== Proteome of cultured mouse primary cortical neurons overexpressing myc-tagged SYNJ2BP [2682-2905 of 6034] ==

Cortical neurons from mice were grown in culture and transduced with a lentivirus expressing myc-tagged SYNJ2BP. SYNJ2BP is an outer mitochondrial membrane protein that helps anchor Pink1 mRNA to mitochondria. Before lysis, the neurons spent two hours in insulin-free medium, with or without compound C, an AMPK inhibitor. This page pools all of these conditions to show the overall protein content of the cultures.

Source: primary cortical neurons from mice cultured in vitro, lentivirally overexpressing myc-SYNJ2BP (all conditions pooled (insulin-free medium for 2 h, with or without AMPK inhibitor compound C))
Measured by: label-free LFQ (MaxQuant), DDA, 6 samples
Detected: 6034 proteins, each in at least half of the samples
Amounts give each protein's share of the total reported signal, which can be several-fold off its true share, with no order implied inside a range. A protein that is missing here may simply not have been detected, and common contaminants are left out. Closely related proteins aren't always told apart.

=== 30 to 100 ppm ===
5031439G07Rik (Uncharacterized protein KIAA0930 homolog); Abcb7 (Iron-sulfur clusters transporter ABCB7, mitochondrial); Abraxas2 (BRISC complex subunit Abraxas 2); Acbd5 (Acyl-CoA-binding domain-containing protein 5); Adgrg1 (Adhesion G-protein coupled receptor G1); Ak4 (Adenylate kinase 4, mitochondrial); Akap1 (A-kinase anchor protein 1, mitochondrial); Aldh7a1 (Alpha-aminoadipic semialdehyde dehydrogenase); Alg5 (Dolichyl-phosphate beta-glucosyltransferase); Ankmy2 (Ankyrin repeat and MYND domain-containing protein 2); Arhgap26 (Rho GTPase-activating protein 26); Armcx2 (Armadillo repeat-containing X-linked protein 2); Aspscr1 (Tether containing UBX domain for GLUT4); Astn2 (Astrotactin-2); Atp13a1 (Endoplasmic reticulum transmembrane helix translocase); B3gat3 (Galactosylgalactosylxylosylprotein 3-beta-glucuronosyltransferase 3); Bacc1 (BPTF-associated chromatin complex component 1); Bckdha (2-oxoisovalerate dehydrogenase subunit alpha, mitochondrial); Bckdk (Branched-chain alpha-ketoacid dehydrogenase kinase); Bcs1l (Mitochondrial chaperone BCS1); Cacna1d (Voltage-dependent L-type calcium channel subunit alpha-1D); Cap2 (Adenylyl cyclase-associated protein 2); Cdc23 (Cell division cycle protein 23 homolog); Cdc42ep4 (Cdc42 effector protein 4); Cdc73 (Parafibromin).
Cdk11b (Cyclin-dependent kinase 11B); Cdkn1b (Cyclin-dependent kinase inhibitor 1B); Celf6 (CUGBP Elav-like family member 6); Chid1 (Chitinase domain-containing protein 1); Cmc1 (COX assembly mitochondrial protein homolog); Comtd1 (Catechol O-methyltransferase domain-containing protein 1); Cops7a (COP9 signalosome complex subunit 7a); Cpne1 (Copine-1); Csnk1d (Casein kinase I isoform delta); Cul1 (Cullin-1); Cybc1 (Cytochrome b-245 chaperone 1); Daam1 (Disheveled-associated activator of morphogenesis 1); Dcun1d1 (DCN1-like protein 1); Ddi2 (Protein DDI1 homolog 2); Dglucy (D-glutamate cyclase, mitochondrial); Dhrs13 (Dehydrogenase/reductase SDR family member 13); Dlg4 (Disks large homolog 4); Dnajb1 (DnaJ homolog subfamily B member 1); Dnajc13 (DnaJ heat shock protein family (Hsp40) member C13); Dnajc3 (DnaJ homolog subfamily C member 3); Dtd1 (D-aminoacyl-tRNA deacylase 1); Dusp3 (Dual specificity protein phosphatase 3); Edc3 (Enhancer of mRNA-decapping protein 3); Efnb2 (Ephrin-B2); Ehd3 (EH domain-containing protein 3).
Eif2b2 (Translation initiation factor eIF2B subunit beta); Eif2b3 (Translation initiation factor eIF2B subunit gamma); Endod1 (Endonuclease domain-containing 1 protein); Enpp5 (Ectonucleotide pyrophosphatase/phosphodiesterase family member 5); Epn2 (Epsin 2); Evi5l (Ecotropic viral integration site 5 like); Exosc3 (Exosome complex component RRP40); Fam114a2 (Protein FAM114A2); FAM120A (Constitutive coactivator of PPAR-gamma-like protein 1); Fbxo41 (F-box only protein 41); Fhl1 (Four and a half LIM domains protein 1); Flii (Protein flightless-1 homolog); Fmnl2 (Formin-like 2); Fry (Protein furry homolog); Gabarapl1 (Gamma-aminobutyric acid receptor-associated protein-like 1); Gclm (Glutamate--cysteine ligase regulatory subunit); Gda (Guanine deaminase); Gnl1 (Guanine nucleotide-binding protein-like 1); Gosr1 (Golgi SNAP receptor complex member 1); Gpr107 (Protein GPR107); Gpx1 (Glutathione peroxidase 1); Grk2 (Beta-adrenergic receptor kinase 1); Hectd1 (E3 ubiquitin-protein ligase HECTD1); Hexa (Beta-hexosaminidase subunit alpha); Hip1r (Huntingtin-interacting protein 1-related protein).
Htra2 (Serine protease HTRA2, mitochondrial); Igf2r (Cation-independent mannose-6-phosphate receptor); Igsf21 (Immunoglobulin superfamily member 21); Isca1 (Iron-sulfur cluster assembly 1 homolog, mitochondrial); Jph1 (Junctophilin-1); Kcnk10 (Potassium channel subfamily K member 10); Kdm1a (Lysine-specific histone demethylase 1A); Kiaa0319l (Dyslexia-associated protein KIAA0319-like protein); Kiaa1549 (UPF0606 protein KIAA1549); Kpna1 (Importin subunit alpha-5); Lclat1 (Lysocardiolipin acyltransferase 1); Limd2 (LIM domain-containing protein 2); Lingo1 (Leucine-rich repeat and immunoglobulin-like domain-containing nogo receptor-interacting protein 1); Llgl1 (Lethal(2) giant larvae protein homolog 1); Lmtk3 (Serine/threonine-protein kinase LMTK3); Lta4h (Leukotriene A-4 hydrolase); Luc7l (Putative RNA-binding protein Luc7-like 1); Lyrm4 (LYR motif-containing protein 4); M6pr (Cation-dependent mannose-6-phosphate receptor); Maged2 (Melanoma-associated antigen D1); Mapk7 (Mitogen-activated protein kinase 7); Mdk (Midkine); Mdp1 (Magnesium-dependent phosphatase 1); Med22 (Mediator of RNA polymerase II transcription subunit 22); Metap1 (Methionine aminopeptidase 1).
Mmab (Corrinoid adenosyltransferase MMAB); Mmut (Methylmalonyl-CoA mutase, mitochondrial); Mprip (Myosin phosphatase Rho-interacting protein); Mrpl14 (Large ribosomal subunit protein uL14m); Mrpl17 (Large ribosomal subunit protein bL17m); Mrpl18 (Large ribosomal subunit protein uL18m); Mrpl2 (Large ribosomal subunit protein uL2m); Mrpl27 (Large ribosomal subunit protein bL27m); Mrpl28 (Large ribosomal subunit protein bL28m); Mrpl47 (Large ribosomal subunit protein uL29m); Mrpl57 (Large ribosomal subunit protein mL63); Mrpl58 (Large ribosomal subunit protein mL62); Mrps15 (Small ribosomal subunit protein uS15m); Mrps18b (Small ribosomal subunit protein mS40); Mrps24 (Small ribosomal subunit protein uS3m); Msn (Moesin); Mt-Cyb (Cytochrome b); Mtmr9 (Myotubularin-related protein 9); Mtor (Serine/threonine-protein kinase mTOR); Mtpap (Poly(A) RNA polymerase, mitochondrial); Mtrex (Exosome RNA helicase MTR4); Naa10 (N-alpha-acetyltransferase 10); Naa25 (N-alpha-acetyltransferase 25, NatB auxiliary subunit); Nav1 (Neuron navigator 1); Ncan (Neurocan core protein).
Ncbp2as2 (Ncbp2 antisense 2 (head to head)); Nceh1 (Neutral cholesterol ester hydrolase 1); Ndfip1 (NEDD4 family-interacting protein 1); Ndufaf7 (Protein arginine methyltransferase NDUFAF7, mitochondrial); Nectin2 (Nectin-2); Nf1 (Neurofibromin); Nherf1 (Na(+)/H(+) exchange regulatory cofactor NHE-RF1); Nid1 (Nidogen-1); Nsd2 (Histone-lysine N-methyltransferase NSD2); Nsun2 (RNA cytosine C(5)-methyltransferase NSUN2); Nudcd3 (NudC domain-containing protein 3); Numbl (Numb-like protein); Nup107 (Nuclear pore complex protein Nup107); Nup160 (Nuclear pore complex protein Nup160); Nup50 (Nuclear pore complex protein Nup50); Nup85 (Nuclear pore complex protein Nup85); Ociad2 (OCIA domain-containing protein 2); Parl (Presenilin-associated rhomboid-like protein, mitochondrial); Pbrm1 (Protein polybromo-1); Pclo (Protein piccolo); Pcsk1n (ProSAAS); Pdcl3 (Phosducin-like protein 3); Pex19 (Peroxisomal biogenesis factor 19); Pigu (GPI-anchor transamidase component PIGU); Pip4p2 (Type 2 phosphatidylinositol 4,5-bisphosphate 4-phosphatase).
Pitpnc1 (Cytoplasmic phosphatidylinositol transfer protein 1); Plbd2 (Putative phospholipase B-like 2); Plppr2 (Phospholipid phosphatase-related protein type 2); Pmm1 (Phosphomannomutase 1); Pmvk (Phosphomevalonate kinase); Pomgnt2 (Protein O-linked-mannose beta-1,4-N-acetylglucosaminyltransferase 2); Ppih (Peptidyl-prolyl cis-trans isomerase H); Ppm1h (Protein phosphatase 1H); Pqbp1 (Polyglutamine-binding protein 1); Prkag2 (5'-AMP-activated protein kinase subunit gamma-2); Prkcb (Protein kinase C beta type); Prpf38b (Pre-mRNA-splicing factor 38B); Ptgfrn (Prostaglandin F2 receptor negative regulator); Purg (Purine-rich element-binding protein gamma); Rab24 (Ras-related protein Rab-24); Ranbp6 (Ran-binding protein 6); Rbm10 (RNA-binding protein 10); Rbm26 (RNA-binding protein 26); Rbm42 (RNA-binding protein 42); Rbm6 (RNA binding motif protein 6); Rock2 (Rho-associated protein kinase 2); Rogdi (Protein rogdi homolog); Rwdd1 (RWD domain-containing protein 1); Sars2 (Serine--tRNA ligase, mitochondrial); Satb2 (DNA-binding protein SATB2).
Sbf1 (Myotubularin-related protein 5); Scrib (Protein scribble homolog); Sdf2l1 (Stromal cell-derived factor 2-like protein 1); Sec11c (Signal peptidase complex catalytic subunit SEC11C); Sec23ip (SEC23-interacting protein); Sec24b (SEC24 homolog B, COPII coat complex component); Serac1 (Protein SERAC1); Slc12a5 (Solute carrier family 12 member 5); Smndc1 (Survival of motor neuron-related-splicing factor 30); Snapin (SNARE-associated protein Snapin); Snx16 (Sorting nexin-16); Spcs3 (Signal peptidase complex subunit 3); Spryd7 (SPRY domain-containing protein 7); Srgap1 (SLIT-ROBO Rho GTPase-activating protein 1); Srp9 (Signal recognition particle 9 kDa protein); Stam2 (Signal transducing adapter molecule 2); Stau1 (Double-stranded RNA-binding protein Staufen homolog 1); Stx8 (Syntaxin-8); Sympk (Symplekin); Syt11 (Synaptotagmin-11); Thnsl1 (Threonine synthase-like 1); Thoc3 (THO complex subunit 3); Tkfc (Triokinase/FMN cyclase); Tln2 (Talin-2); Tmem126a (Transmembrane protein 126A).
Tmem132a (Transmembrane protein 132A); Tmem160 (Transmembrane protein 160); Tmem167a (Protein kish-A); Tprg1l (Tumor protein p63-regulated gene 1-like protein); Txndc15 (Thioredoxin domain-containing protein 15); Uba6 (Ubiquitin-like modifier-activating enzyme 6); Ufc1 (Ubiquitin-fold modifier-conjugating enzyme 1); Ufd1 (Ubiquitin recognition factor in ER-associated degradation protein 1); Uqcc1 (Ubiquinol-cytochrome c reductase complex assembly factor 1); Uqcc2 (Ubiquinol-cytochrome c reductase complex assembly factor 2); Use1 (Vesicle transport protein USE1); Utp20 (Small subunit processome component 20 homolog); Vcpip1 (Deubiquitinating protein VCPIP1); Vps11 (Vacuolar protein sorting-associated protein 11 homolog); Vps18 (Vacuolar protein sorting-associated protein 18 homolog); Vps37b (Vacuolar protein sorting-associated protein 37B); Vps53 (Vacuolar protein sorting-associated protein 53 homolog); Wdr43 (WD repeat-containing protein 43); Yif1b (Protein YIF1B); Ythdc1 (YTH domain-containing protein 1); Zdhhc17 (Palmitoyltransferase ZDHHC17); Zmpste24 (CAAX prenyl protease 1 homolog); Zmym3 (Zinc finger MYM-type protein 3); Zranb2 (Zinc finger Ran-binding domain-containing protein 2).